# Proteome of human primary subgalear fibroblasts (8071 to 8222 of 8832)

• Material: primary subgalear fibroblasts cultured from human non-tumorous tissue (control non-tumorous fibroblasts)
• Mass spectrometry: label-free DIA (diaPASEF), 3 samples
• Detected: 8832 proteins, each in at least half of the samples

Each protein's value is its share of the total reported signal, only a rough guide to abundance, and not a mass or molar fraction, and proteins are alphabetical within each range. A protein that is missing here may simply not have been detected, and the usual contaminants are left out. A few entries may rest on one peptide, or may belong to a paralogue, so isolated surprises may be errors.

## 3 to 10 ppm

| gene | protein name |
| --- | --- |
| ADSS1 | Adenylosuccinate synthetase isozyme 1 |
| ALG8 | Dolichyl pyrophosphate Glc1Man9GlcNAc2 alpha-1,3-glucosyltransferase |
| ANGEL1 | Protein angel homolog 1 |
| ANKRD39 | Ankyrin repeat domain-containing protein 39 |
| ANKRD49 | Ankyrin repeat domain-containing protein 49 |
| CASP2 | Caspase-2 |
| CDH6 | Cadherin-6 |
| CENPX | Centromere protein X |
| CEP78 | Centrosomal protein of 78 kDa |
| CISD3 | CDGSH iron-sulfur domain-containing protein 3, mitochondrial |
| CLCN4 | H(+)/Cl(-) exchange transporter 4 |
| CTSH | Pro-cathepsin H |
| DAGLA | Diacylglycerol lipase-alpha |
| EGFL6 | Epidermal growth factor-like protein 6 |
| ELF2 | ETS-related transcription factor Elf-2 |
| ELL2 | RNA polymerase II elongation factor ELL2 |
| ERN1 | Serine/threonine-protein kinase/endoribonuclease IRE1 |
| EVC2 | Limbin |
| FAM171A2 | Protein FAM171A2 |
| FBLIM1 | Filamin-binding LIM protein 1 |
| FGF13 | Fibroblast growth factor 13 |
| FURIN | Furin |
| GDF10 | Growth/differentiation factor 10 |
| GPATCH2L | G patch domain-containing protein 2-like |
| GPATCH4 | G patch domain-containing protein 4 |
| GPS2 | G protein pathway suppressor 2 |
| GXYLT2 | Glucoside xylosyltransferase 2 |
| HRH1 | Histamine H1 receptor |
| IFNAR1 | Interferon alpha/beta receptor 1 |
| IGSF22 | Immunoglobulin superfamily member 22 |
| KCNJ2 | Inward rectifier potassium channel 2 |
| KIAA1549L | UPF0606 protein KIAA1549L |
| LGI4 | Leucine-rich repeat LGI family member 4 |
| LOXL3 | Lysyl oxidase homolog 3 |
| LRIG2 | Leucine-rich repeats and immunoglobulin-like domains protein 2 |
| METAP1D | Methionine aminopeptidase 1D, mitochondrial |
| MFSD14A | Hippocampus abundant transcript 1 protein |
| MFSD9 | Major facilitator superfamily domain-containing protein 9 |
| MIGA1 | Mitoguardin 1 |
| MOSPD1 | Motile sperm domain-containing protein 1 |
| MRNIP | MRN complex-interacting protein |
| MRPL33 | Large ribosomal subunit protein bL33m |
| MUC16 | Mucin-16 |
| MYO15B | Unconventional myosin-XVB |
| NADK | NAD kinase |
| NEK6 | Serine/threonine-protein kinase Nek6 |
| NRDE2 | Nuclear exosome regulator NRDE2 |
| OLFM2 | Noelin-2 |
| PAPOLG | Poly(A) polymerase gamma |
| PAXIP1 | PAX-interacting protein 1 |
| PCDHGA9 | Protocadherin gamma-A9 |
| PHF14 | PHD finger protein 14 |
| PICK1 | PRKCA-binding protein |
| POLR1D | DNA-directed RNA polymerases I and III subunit RPAC2 |
| PPM1K | Protein phosphatase Mn(2+)-dependent 1K |
| PRICKLE2 | Prickle-like protein 2 |
| PROSER2 | Proline and serine-rich protein 2 |
| RNF5 | E3 ubiquitin-protein ligase RNF5 |
| RPS6KA5 | Ribosomal protein S6 kinase alpha-5 |
| SIPA1L3 | Signal-induced proliferation-associated 1-like protein 3 |
| SLBP | Histone RNA hairpin-binding protein |
| SORT1 | Sortilin |
| SPATA2 | Spermatogenesis-associated protein 2 |
| SYCP2 | Synaptonemal complex protein 2 |
| SYNPO | Synaptopodin |
| TBC1D1 | TBC1 domain family member 1 |
| TCAF2 | TRPM8 channel-associated factor 2 |
| TCAIM | T-cell activation inhibitor, mitochondrial |
| TDRP | Testis development-related protein |
| TFPT | TCF3 fusion partner |
| TLE4 | Transducin-like enhancer protein 4 |
| TMEM200B | Transmembrane protein 200B |
| TRPC4 | Short transient receptor potential channel 4 |
| TUBGCP5 | Gamma-tubulin complex component 5 |
| UBN2 | Ubinuclein-2 |
| VMAC | Vimentin-type intermediate filament-associated coiled-coil protein |
| WBP1L | WW domain binding protein 1-like |
| ZBED1 | E3 SUMO-protein ligase ZBED1 |
| ZDBF2 | DBF4-type zinc finger-containing protein 2 |
| ZFYVE27 | Protrudin |
| ZHX1 | Zinc fingers and homeoboxes protein 1 |
| ZNF687 | Zinc finger protein 687 |

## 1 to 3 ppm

| gene | name |
| --- | --- |
| ADAMTSL1 | ADAMTS-like protein 1 |
| APLF | Aprataxin and PNK-like factor |
| ARSD | Arylsulfatase D |
| ATF7 | Cyclic AMP-dependent transcription factor ATF-7 |
| BAIAP2L2 | BAR/IMD domain-containing adapter protein 2-like 2 |
| BAZ1A | Bromodomain adjacent to zinc finger domain protein 1A |
| CA5A | Carbonic anhydrase 5A, mitochondrial |
| CEP89 | Centrosomal protein of 89 kDa |
| CLSTN2 | Calsyntenin-2 |
| COL21A1 | Collagen alpha-1(XXI) chain |
| DNAJB5 | DnaJ homolog subfamily B member 5 |
| ENPEP | Glutamyl aminopeptidase |
| EPC1 | Enhancer of polycomb homolog 1 |
| FAIM2 | Protein lifeguard 2 |
| FAM124A | Protein FAM124A |
| FAM83H | Protein FAM83H |
| FBXO11 | F-box only protein 11 |
| FER1L6 | Fer-1-like protein 6 |
| GRPEL2 | GrpE protein homolog 2, mitochondrial |
| GTF2IRD2B/GTF2IRD2 | General transcription factor II-I repeat domain-containing protein 2B |
| HERC3 | Probable E3 ubiquitin-protein ligase HERC3 |
| JAKMIP1 | Janus kinase and microtubule-interacting protein 1 |
| KCTD17 | BTB/POZ domain-containing protein KCTD17 |
| KIF4A | Chromosome-associated kinesin KIF4A |
| LGR5 | Leucine-rich repeat-containing G-protein coupled receptor 5 |
| LRRC9 | Leucine-rich repeat-containing protein 9 |
| LTBP1 | Latent-transforming growth factor beta-binding protein 1 |
| LZTS3 | Leucine zipper putative tumor suppressor 3 |
| MBTPS1 | Membrane-bound transcription factor site-1 protease |
| MELK | Maternal embryonic leucine zipper kinase |
| MIEF2 | Mitochondrial dynamics protein MID49 |
| MLXIP | MLX-interacting protein |
| MYO16 | Unconventional myosin-XVI |
| NCAPD3 | Condensin-2 complex subunit D3 |
| NEIL2 | Endonuclease 8-like 2 |
| ODF2 | Outer dense fiber protein 2 |
| OGN | Mimecan |
| PCDH9 | Protocadherin-9 |
| PDE4A | 3',5'-cyclic-AMP phosphodiesterase 4A |
| PHF8 | Histone lysine demethylase PHF8 |
| PIAS4 | E3 SUMO-protein ligase PIAS4 |
| PLXNA4 | Plexin-A4 |
| POP5 | Ribonuclease P/MRP protein subunit POP5 |
| PPM1D | Protein phosphatase 1D |
| PTGER4 | Prostaglandin E2 receptor EP4 subtype |
| PXMP4 | Peroxisomal membrane protein 4 |
| RBIS | Ribosomal biogenesis factor |
| RGN | Regucalcin |
| RGS17 | Regulator of G-protein signaling 17 |
| RGS20 | Regulator of G-protein signaling 20 |
| RNFT1 | E3 ubiquitin-protein ligase RNFT1 |
| RPAP2 | Putative RNA polymerase II subunit B1 CTD phosphatase RPAP2 |
| RRP36 | Ribosomal RNA processing protein 36 homolog |
| SLC25A2 | Mitochondrial ornithine transporter 2 |
| SLC25A42 | Mitochondrial coenzyme A transporter SLC25A42 |
| SLC41A1 | Solute carrier family 41 member 1 |
| SMTN | Smoothelin |
| SPPL3 | Signal peptide peptidase-like 3 |
| SS18 | Protein SSXT |
| ST3GAL1 | CMP-N-acetylneuraminate-beta-galactosamide-alpha-2,3-sialyltransferase 1 |
| SULF2 | Extracellular sulfatase Sulf-2 |
| TACSTD2 | Tumor-associated calcium signal transducer 2 |
| TCEAL1 | Transcription elongation factor A protein-like 1 |
| TNFRSF14 | Tumor necrosis factor receptor superfamily member 14 |
| UBE2B | Ubiquitin-conjugating enzyme E2 B |
| VCAM1 | Vascular cell adhesion protein 1 |
| YIPF1 | Protein YIPF1 |
| ZBTB2 | Zinc finger and BTB domain-containing protein 2 |
| ZBTB45 | Zinc finger and BTB domain-containing protein 45 |
| ZNF768 | Zinc finger protein 768 |